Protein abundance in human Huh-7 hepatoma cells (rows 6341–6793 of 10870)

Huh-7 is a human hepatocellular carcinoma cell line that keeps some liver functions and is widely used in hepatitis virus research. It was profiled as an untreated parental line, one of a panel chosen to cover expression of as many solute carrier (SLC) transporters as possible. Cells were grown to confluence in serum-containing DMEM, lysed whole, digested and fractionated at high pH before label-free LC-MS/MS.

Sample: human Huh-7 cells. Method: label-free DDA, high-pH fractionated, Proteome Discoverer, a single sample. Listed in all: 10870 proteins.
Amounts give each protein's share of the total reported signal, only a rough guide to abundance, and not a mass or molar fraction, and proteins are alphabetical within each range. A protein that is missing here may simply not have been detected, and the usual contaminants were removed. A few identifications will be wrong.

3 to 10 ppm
gene,protein name
AAGAB,Alpha- and gamma-adaptin-binding protein p34
ABCB7,"Iron-sulfur clusters transporter ABCB7, mitochondrial"
ABHD17A,Alpha/beta hydrolase domain-containing protein 17A
ABHD6,Monoacylglycerol lipase ABHD6
ACADL,"Long-chain specific acyl-CoA dehydrogenase, mitochondrial"
ACBD6,Acyl-CoA-binding domain-containing protein 6
ACD,Adrenocortical dysplasia protein homolog
ACTR6,Actin-related protein 6
ACYP1,Acylphosphatase-1
ACYP2,Acylphosphatase-2
ADAT1,tRNA-specific adenosine deaminase 1
ADNP2,Activity-dependent neuroprotector homeobox protein 2
AGO3,Protein argonaute-3
AGTPBP1,Cytosolic carboxypeptidase 1
AKR1C2,Aldo-keto reductase family 1 member C2
AKR1C3,Aldo-keto reductase family 1 member C3
AKR1D1,Aldo-keto reductase family 1 member D1
AKT3,RAC-gamma serine/threonine-protein kinase
ALG13,UDP-N-acetylglucosamine transferase subunit ALG13
ALKBH6,Probable RNA/DNA demethylase ALKBH6
ALKBH7,"Alpha-ketoglutarate-dependent dioxygenase alkB homolog 7, mitochondrial"
ALKBH8,tRNA (carboxymethyluridine(34)-5-O)-methyltransferase ALKBH8
AMOT,Angiomotin
ANKIB1,Ankyrin repeat and IBR domain-containing protein 1
ANKRD26,Ankyrin repeat domain-containing protein 26
ANKRD54,Ankyrin repeat domain-containing protein 54
AREG,Amphiregulin
ARG1,Arginase-1
ARL14EP,ARL14 effector protein
ARL5B,ADP-ribosylation factor-like protein 5B
ARMH3,Armadillo-like helical domain-containing protein 3
ARRDC1,Arrestin domain-containing protein 1
ATAT1,Alpha-tubulin N-acetyltransferase 1
ATF6B,Cyclic AMP-dependent transcription factor ATF-6 beta
ATG12,Ubiquitin-like protein ATG12
ATG13,Autophagy-related protein 13
ATOX1,Copper transport protein ATOX1
ATP1A3,Sodium/potassium-transporting ATPase subunit alpha-3
ATP23,Mitochondrial inner membrane protease ATP23 homolog
ATP5IF1,"ATPase inhibitor, mitochondrial"
ATRAID,All-trans retinoic acid-induced differentiation factor
ATXN1L,Ataxin-1-like
ATXN3,Ataxin-3
ATXN7L3B,Ataxin-7-like protein 3B
B3GALNT2,"UDP-GalNAc:beta-1,3-N-acetylgalactosaminyltransferase 2"
B4GALNT3,"Beta-1,4-N-acetylgalactosaminyltransferase 3"
B4GALT7,"Beta-1,4-galactosyltransferase 7"
BBX,HMG box transcription factor BBX
BCL3,B-cell lymphoma 3 protein
BCL7A,B-cell CLL/lymphoma 7 protein family member A
BCL7C,B-cell CLL/lymphoma 7 protein family member C
BGN,Biglycan
BLOC1S5,Biogenesis of lysosome-related organelles complex 1 subunit 5
BLZF1,Golgin-45
BMI1,Polycomb complex protein BMI-1
BRI3,Membrane protein BRI3
BRIP1,Fanconi anemia group J protein
BTD,Biotinidase
C15orf40,UPF0235 protein C15orf40
C19orf25,UPF0449 protein C19orf25
C1orf43,Protein C1orf43
C1orf50,Uncharacterized protein C1orf50
C1orf52,UPF0690 protein C1orf52
C6orf132,Uncharacterized protein C6orf132
CA12,Carbonic anhydrase 12
CAMKK1,Calcium/calmodulin-dependent protein kinase kinase 1
CAPN15,Calpain-15
CAPN5,Calpain-5
CASP10,Caspase-10
CBX2,Chromobox protein homolog 2
CCDC77,Coiled-coil domain-containing protein 77
CCNT2,Cyclin-T2
CD74,HLA class II histocompatibility antigen gamma chain
CDC42BPG,Serine/threonine-protein kinase MRCK gamma
CDC45,Cell division control protein 45 homolog
CDCA7L,Cell division cycle-associated 7-like protein
CENPH,Centromere protein H
CENPQ,Centromere protein Q
CEP135,Centrosomal protein of 135 kDa
CEP44,Centrosomal protein of 44 kDa
CEP89,Centrosomal protein of 89 kDa
CERCAM,Inactive glycosyltransferase 25 family member 3
CHFR,E3 ubiquitin-protein ligase CHFR
CHM,Rab proteins geranylgeranyltransferase component A 1
CHN1,N-chimaerin
CHPF2,Chondroitin sulfate glucuronyltransferase
CHRAC1,Chromatin accessibility complex protein 1
CHURC1,Protein Churchill
CINP,Cyclin-dependent kinase 2-interacting protein
CLK1,Dual specificity protein kinase CLK1
CLK2,Dual specificity protein kinase CLK2
CLMN,Calmin
CLSTN1,Calsyntenin-1
CNNM2,Metal transporter CNNM2
COCH,Cochlin
COLEC12,Collectin-12
COMMD2,COMM domain-containing protein 2
COMMD8,COMM domain-containing protein 8
COX15,Heme A synthase COX15
COX17,Cytochrome c oxidase copper chaperone
CPEB4,Cytoplasmic polyadenylation element-binding protein 4
CPT1A,"Carnitine O-palmitoyltransferase 1, liver isoform"
CRIP2,Cysteine-rich protein 2
CRY2,Cryptochrome-2
CSNK1G3,Casein kinase I isoform gamma-3
CTBP2,C-terminal-binding protein 2
CTIF,CBP80/20-dependent translation initiation factor
CTNND2,Catenin delta-2
CTSE,Cathepsin E
CTU1,Cytoplasmic tRNA 2-thiolation protein 1
CYBC1,Cytochrome b-245 chaperone 1
CYP4F2,Cytochrome P450 4F2
DCAF5,DDB1- and CUL4-associated factor 5
DCBLD1,"Discoidin, CUB and LCCL domain-containing protein 1"
DCTN5,Dynactin subunit 5
DGKA,Diacylglycerol kinase alpha
DHRS11,Dehydrogenase/reductase SDR family member 11
DIS3L,DIS3-like exonuclease 1
DIXDC1,Dixin
DNAJC17,DnaJ homolog subfamily C member 17
DNAJC25,DnaJ homolog subfamily C member 25
DNAJC5,DnaJ homolog subfamily C member 5
DNMT3B,DNA (cytosine-5)-methyltransferase 3B
DOT1L,"Histone-lysine N-methyltransferase, H3 lysine-79 specific"
DPH3,Diphthamide biosynthesis protein 3
DPH6,Diphthine--ammonia ligase
DTX2,Probable E3 ubiquitin-protein ligase DTX2
EAPP,E2F-associated phosphoprotein
EBAG9,Receptor-binding cancer antigen expressed on SiSo cells
ECHDC3,"Enoyl-CoA hydratase domain-containing protein 3, mitochondrial"
EFR3B,Protein EFR3 homolog B
EIF1AD,Probable RNA-binding protein EIF1AD
ELP5,Elongator complex protein 5
EMC10,ER membrane protein complex subunit 10
ENDOD1,Endonuclease domain-containing 1 protein
ENO3,Beta-enolase
ENTR1,Endosome-associated-trafficking regulator 1
EPC1,Enhancer of polycomb homolog 1
ERCC6,DNA excision repair protein ERCC-6
ESCO2,N-acetyltransferase ESCO2
EVI5,Ecotropic viral integration site 5 protein homolog
EXTL2,Exostosin-like 2
EXTL3,Exostosin-like 3
FAAP100,Fanconi anemia core complex-associated protein 100
FADS3,Fatty acid desaturase 3
FAM241B,Protein FAM241B
FAM83F,Protein FAM83F
FANCA,Fanconi anemia group A protein
FAS,Tumor necrosis factor receptor superfamily member 6
FBXO5,F-box only protein 5
FBXW8,F-box/WD repeat-containing protein 8
FCHSD2,F-BAR and double SH3 domains protein 2
FCSK,L-fucose kinase
FDX1,"Adrenodoxin, mitochondrial"
FERMT1,Fermitin family homolog 1
FHIP2B,FHF complex subunit HOOK-interacting protein 2B
FHIT,Bis(5'-adenosyl)-triphosphatase
FITM2,Acyl-coenzyme A diphosphatase FITM2
FOXI1,Forkhead box protein I1
FOXM1,Forkhead box protein M1
FOXRED2,FAD-dependent oxidoreductase domain-containing protein 2
FPGS,"Folylpolyglutamate synthase, mitochondrial"
FRMD6,FERM domain-containing protein 6
GALNT11,Polypeptide N-acetylgalactosaminyltransferase 11
GALNT12,Polypeptide N-acetylgalactosaminyltransferase 12
GAS2L1,GAS2-like protein 1
GATA4,Transcription factor GATA-4
GEMIN7,Gem-associated protein 7
GEMIN8,Gem-associated protein 8
GLI3,Transcriptional activator GLI3
GLRX2,"Glutaredoxin-2, mitochondrial"
GMEB1,Glucocorticoid modulatory element-binding protein 1
GMEB2,Glucocorticoid modulatory element-binding protein 2
GNPTAB,N-acetylglucosamine-1-phosphotransferase subunits alpha/beta
GON4L,GON-4-like protein
GORASP1,Golgi reassembly-stacking protein 1
GRAMD4,GRAM domain-containing protein 4
GRB14,Growth factor receptor-bound protein 14
GRK5,G protein-coupled receptor kinase 5
GRPEL2,"GrpE protein homolog 2, mitochondrial"
H2AC14,Histone H2A type 1-J
HASPIN,Serine/threonine-protein kinase haspin
HDAC10,Polyamine deacetylase HDAC10
HFE,Hereditary hemochromatosis protein
HMGCS2,"Hydroxymethylglutaryl-CoA synthase, mitochondrial"
HNF1B,Hepatocyte nuclear factor 1-beta
HPS4,BLOC-3 complex member HPS4
HSD17B2,17-beta-hydroxysteroid dehydrogenase type 2
IFI16,Gamma-interferon-inducible protein 16
IFI35,Interferon-induced 35 kDa protein
IFIH1,Interferon-induced helicase C domain-containing protein 1
IFIT5,Interferon-induced protein with tetratricopeptide repeats 5
IFRD2,Interferon-related developmental regulator 2
IGFBP3,Insulin-like growth factor-binding protein 3
ILRUN,Protein ILRUN
INAVA,Innate immunity activator protein
INO80B,INO80 complex subunit B
IPP,Actin-binding protein IPP
ISG20,Interferon-stimulated gene 20 kDa protein
ITPK1,Inositol-tetrakisphosphate 1-kinase
JMJD4,2-oxoglutarate and iron-dependent oxygenase JMJD4
KAT5,Histone acetyltransferase KAT5
KDM4C,Lysine-specific demethylase 4C
KIAA0586,Protein TALPID3
KIAA0930,Uncharacterized protein KIAA0930
KIF18A,Kinesin-like protein KIF18A
KLHDC3,Kelch domain-containing protein 3
KRIT1,Krev interaction trapped protein 1
LARP6,La-related protein 6
LIPA,Lysosomal acid lipase/cholesteryl ester hydrolase
LMTK2,Serine/threonine-protein kinase LMTK2
LOXL2,Lysyl oxidase homolog 2
LPIN1,Phosphatidate phosphatase LPIN1
LRR1,Leucine-rich repeat protein 1
LRRC8C,Volume-regulated anion channel subunit LRRC8C
LZTS1,Leucine zipper putative tumor suppressor 1
MAFF,Transcription factor MafF
MAP2,Microtubule-associated protein 2
MAP3K3,Mitogen-activated protein kinase kinase kinase 3
MAP4K2,Mitogen-activated protein kinase kinase kinase kinase 2
MARVELD2,MARVEL domain-containing protein 2
MAST4,Microtubule-associated serine/threonine-protein kinase 4
MATN3,Matrilin-3
MAX,Protein max
MCUR1,Mitochondrial calcium uniporter regulator 1
MDFIC,MyoD family inhibitor domain-containing protein
MEA1,Male-enhanced antigen 1
MECR,"Enoyl-[acyl-carrier-protein] reductase, mitochondrial"
MED26,Mediator of RNA polymerase II transcription subunit 26
METAP1D,"Methionine aminopeptidase 1D, mitochondrial"
METTL26,Methyltransferase-like 26
MGAT4B,"Alpha-1,3-mannosyl-glycoprotein 4-beta-N-acetylglucosaminyltransferase B"
MINDY3,Ubiquitin carboxyl-terminal hydrolase MINDY-3
MIS12,Protein MIS12 homolog
MIS18A,Protein Mis18-alpha
MIS18BP1,Mis18-binding protein 1
MITD1,MIT domain-containing protein 1
MND1,Meiotic nuclear division protein 1 homolog
MOSPD1,Motile sperm domain-containing protein 1
MPV17L2,Mpv17-like protein 2
MPZL2,Myelin protein zero-like protein 2
MRM2,"rRNA methyltransferase 2, mitochondrial"
MRPL33,Large ribosomal subunit protein bL33m
MRTFA,Myocardin-related transcription factor A
MTERF3,"Transcription termination factor 3, mitochondrial"
MTERF4,"Transcription termination factor 4, mitochondrial"
MTFMT,"Methionyl-tRNA formyltransferase, mitochondrial"
MTFR1L,Mitochondrial fission regulator 1-like
MTG2,Mitochondrial ribosome-associated GTPase 2
MTMR10,Myotubularin-related protein 10
MTMR2,"Phosphatidylinositol-3,5-bisphosphate 3-phosphatase MTMR2"
MUS81,Structure-specific endonuclease subunit MUS81
MX1,Interferon-induced GTP-binding protein Mx1
MYOM2,Myomesin-2
MYSM1,Deubiquitinase MYSM1
NAA11,N-alpha-acetyltransferase 11
NAAA,N-acylethanolamine-hydrolyzing acid amidase
NAF1,H/ACA ribonucleoprotein complex non-core subunit NAF1
NANP,N-acylneuraminate-9-phosphatase
NAT9,Alpha/beta-tubulin-N-acetyltransferase 9
NCR3LG1,Natural cytotoxicity triggering receptor 3 ligand 1
NECTIN1,Nectin-1
NET1,Neuroepithelial cell-transforming gene 1 protein
NFATC3,"Nuclear factor of activated T-cells, cytoplasmic 3"
NNMT,Nicotinamide N-methyltransferase
NOMO2,BOS complex subunit NOMO2
NOTCH3,Neurogenic locus notch homolog protein 3
NOVA2,RNA-binding protein Nova-2
NPHP3,Nephrocystin-3
NRBF2,Nuclear receptor-binding factor 2
NRDE2,Nuclear exosome regulator NRDE2
NTHL1,Endonuclease III-like protein 1
NUDT2,Bis(5'-nucleosyl)-tetraphosphatase [asymmetrical]
OSBP2,Oxysterol-binding protein 2
PALD1,Paladin
PAN2,PAN2-PAN3 deadenylation complex catalytic subunit PAN2
PBX1,Pre-B-cell leukemia transcription factor 1
PBX2,Pre-B-cell leukemia transcription factor 2
PCDH17,Protocadherin-17
PDCL,Phosducin-like protein
PDRG1,p53 and DNA damage-regulated protein 1
PHETA1,Sesquipedalian-1
PHF1,PHD finger protein 1
PHF12,PHD finger protein 12
PHYHD1,Phytanoyl-CoA dioxygenase domain-containing protein 1
PIAS1,E3 SUMO-protein ligase PIAS1
PIAS2,E3 SUMO-protein ligase PIAS2
PKN3,Serine/threonine-protein kinase N3
PLEKHG4,Puratrophin-1
PLEKHH3,Pleckstrin homology domain-containing family H member 3
PLEKHO2,Pleckstrin homology domain-containing family O member 2
PLGRKT,Plasminogen receptor (KT)
PLXNB3,Plexin-B3
PNMA1,Paraneoplastic antigen Ma1
POLR3G,DNA-directed RNA polymerase III subunit RPC7
POMGNT2,"Protein O-linked-mannose beta-1,4-N-acetylglucosaminyltransferase 2"
POMP,Proteasome maturation protein
POMT1,Protein O-mannosyl-transferase 1
POU2F1,"POU domain, class 2, transcription factor 1"
PRKAB1,5'-AMP-activated protein kinase subunit beta-1
PRKAR1B,cAMP-dependent protein kinase type I-beta regulatory subunit
PROSER1,Proline and serine-rich protein 1
PRRT1B,Proline rich transmembrane protein 1B
PSMC3IP,Homologous-pairing protein 2 homolog
PTK2B,Protein-tyrosine kinase 2-beta
PTPRU,Receptor-type tyrosine-protein phosphatase U
PTS,6-pyruvoyl tetrahydrobiopterin synthase
PYGO2,Pygopus homolog 2
RAB29,Ras-related protein Rab-7L1
RAD54L,DNA repair and recombination protein RAD54-like
RAVER2,Ribonucleoprotein PTB-binding 2
RBBP8,DNA endonuclease RBBP8
RBFA,"Putative ribosome-binding factor A, mitochondrial"
RBL1,Retinoblastoma-like protein 1
RBM23,Probable RNA-binding protein 23
RBMXL1,"RNA binding motif protein, X-linked-like-1"
REPS2,RalBP1-associated Eps domain-containing protein 2
REXO1,RNA exonuclease 1 homolog
RFX7,DNA-binding protein RFX7
RHOBTB3,Rho-related BTB domain-containing protein 3
RHOF,Rho-related GTP-binding protein RhoF
RIPK4,Receptor-interacting serine/threonine-protein kinase 4
RNF128,E3 ubiquitin-protein ligase RNF128
RNF170,E3 ubiquitin-protein ligase RNF170
RNPC3,RNA-binding region-containing protein 3
RPP25L,Ribonuclease P protein subunit p25-like protein
RRAGA,Ras-related GTP-binding protein A
RRM2B,Ribonucleoside-diphosphate reductase subunit M2 B
RUSF1,RUS family member 1
RXRB,Retinoic acid receptor RXR-beta
S100A4,Protein S100-A4
SALL2,Sal-like protein 2
SAMD4A,Protein Smaug homolog 1
SAP30,Histone deacetylase complex subunit SAP30
SARAF,Store-operated calcium entry-associated regulatory factor
SCAI,Protein SCAI
SCAP,Sterol regulatory element-binding protein cleavage-activating protein
SCRN2,Secernin-2
SEC22A,Vesicle-trafficking protein SEC22a
SEL1L3,Protein sel-1 homolog 3
SERPINB2,Plasminogen activator inhibitor 2
SERPINE2,Glia-derived nexin
SESTD1,SEC14 domain and spectrin repeat-containing protein 1
SETD5,Histone-lysine N-methyltransferase SETD5
SHARPIN,Sharpin
SIDT2,SID1 transmembrane family member 2
SIGMAR1,Sigma non-opioid intracellular receptor 1
SIPA1L2,Signal-induced proliferation-associated 1-like protein 2
SLC19A2,Thiamine transporter 1
SLC26A6,Solute carrier family 26 member 6
SLC27A2,Long-chain fatty acid transport protein 2
SLC27A3,Long-chain fatty acid transport protein 3
SLC30A10,Calcium/manganese antiporter SLC30A10
SLC49A4,Solute carrier family 49 member 4
SLC6A11,Sodium- and chloride-dependent GABA transporter 3
SLC6A6,Sodium- and chloride-dependent taurine transporter
SLC7A6,Y+L amino acid transporter 2
SLC9A1,Sodium/hydrogen exchanger 1
SLX4,Structure-specific endonuclease subunit SLX4
SMAD2,Mothers against decapentaplegic homolog 2
SMAD3,Mothers against decapentaplegic homolog 3
SMARCA2,SWI/SNF-related matrix-associated actin-dependent regulator of chromatin subfamily A member 2
SMARCD3,SWI/SNF-related matrix-associated actin-dependent regulator of chromatin subfamily D member 3
SNX11,Sorting nexin-11
SNX29,Sorting nexin-29
SPART,Spartin
SPINDOC,Spindlin interactor and repressor of chromatin-binding protein
SPIRE1,Protein spire homolog 1
SPPL2A,Signal peptide peptidase-like 2A
SPTLC3,Serine palmitoyltransferase 3
SREBF1,Sterol regulatory element-binding protein 1
SRR,Serine racemase
SRXN1,Sulfiredoxin-1
SSH1,Protein phosphatase Slingshot homolog 1
SSNA1,Microtubule nucleation factor SSNA1
STK17A,Serine/threonine-protein kinase 17A
STK35,Serine/threonine-protein kinase 35
STYX,Serine/threonine/tyrosine-interacting protein
SULT1E1,Sulfotransferase 1E1
SUV39H2,Histone-lysine N-methyltransferase SUV39H2
SYTL2,Synaptotagmin-like protein 2
TADA1,Transcriptional adapter 1
TANC2,Protein TANC2
TBC1D2,TBC1 domain family member 2A
TBC1D22B,TBC1 domain family member 22B
TEPSIN,AP-4 complex accessory subunit Tepsin
TGFBR3,Transforming growth factor beta receptor type 3
THAP11,THAP domain-containing protein 11
THG1L,Probable tRNA(His) guanylyltransferase
THTPA,Thiamine-triphosphatase
TIAM1,Rho guanine nucleotide exchange factor TIAM1
TIGD2,Tigger transposable element-derived protein 2
TIMM10,Mitochondrial import inner membrane translocase subunit Tim10
TIMM8B,Mitochondrial import inner membrane translocase subunit Tim8 B
TLCD3A,TLC domain-containing protein 3A
TLE5,TLE family member 5
TMEM126B,"Complex I assembly factor TMEM126B, mitochondrial"
TMEM127,Transmembrane protein 127
TMEM177,Transmembrane protein 177
TMEM185B,Transmembrane protein 185B
TMEM63B,Mechanosensitive cation channel TMEM63B
TMEM9B,Transmembrane protein 9B
TNFAIP1,BTB/POZ domain-containing adapter for CUL3-mediated RhoA degradation protein 2
TNFAIP3,Tumor necrosis factor alpha-induced protein 3
TNFAIP8,Tumor necrosis factor alpha-induced protein 8
TNFRSF1A,Tumor necrosis factor receptor superfamily member 1A
TOR3A,Torsin-3A
TRADD,Tumor necrosis factor receptor type 1-associated DEATH domain protein
TRAF5,TNF receptor-associated factor 5
TRAPPC2L,Trafficking protein particle complex subunit 2-like protein
TRAPPC4,Trafficking protein particle complex subunit 4
TRIM38,E3 ubiquitin-protein ligase TRIM38
TRIM41,E3 ubiquitin-protein ligase TRIM41
TRMT61B,"tRNA (adenine(58)-N(1))-methyltransferase, mitochondrial"
TRPC4AP,Short transient receptor potential channel 4-associated protein
TRPM7,Transient receptor potential cation channel subfamily M member 7
TRPS1,Zinc finger transcription factor Trps1
TTC21B,Tetratricopeptide repeat protein 21B
TTL,Tubulin--tyrosine ligase
TUBAL3,Tubulin alpha chain-like 3
TXN2,"Thioredoxin, mitochondrial"
UNC119,Protein unc-119 homolog A
UNC5B,Netrin receptor UNC5B
UQCR10,Cytochrome b-c1 complex subunit 9
URGCP,Up-regulator of cell proliferation
URM1,Ubiquitin-related modifier 1
USP40,Ubiquitin carboxyl-terminal hydrolase 40
USP43,Ubiquitin carboxyl-terminal hydrolase 43
USP6NL,USP6 N-terminal-like protein
UXT,Protein UXT
VLDLR,Very low-density lipoprotein receptor
VMA21,Vacuolar ATPase assembly integral membrane protein VMA21
VPS54,Vacuolar protein sorting-associated protein 54
VWA5A,von Willebrand factor A domain-containing protein 5A
WDR20,WD repeat-containing protein 20
WDR24,GATOR2 complex protein WDR24
WDR35,WD repeat-containing protein 35
WDR73,Integrator complex assembly factor WDR73
WIPI1,WD repeat domain phosphoinositide-interacting protein 1
XPA,DNA repair protein complementing XP-A cells
YPEL5,Protein yippee-like 5
ZBTB3,Zinc finger and BTB domain-containing protein 3
ZBTB5,Zinc finger and BTB domain-containing protein 5
ZBTB8OS,Protein archease
ZC3H8,Zinc finger CCCH domain-containing protein 8
ZDHHC13,Palmitoyltransferase ZDHHC13
ZFYVE21,Zinc finger FYVE domain-containing protein 21
ZFYVE9,Zinc finger FYVE domain-containing protein 9
ZNF143,Zinc finger protein 143
ZNF316,Zinc finger protein 316
ZNF330,Zinc finger protein 330
ZNF66,Zinc finger protein 66
ZNHIT3,Zinc finger HIT domain-containing protein 3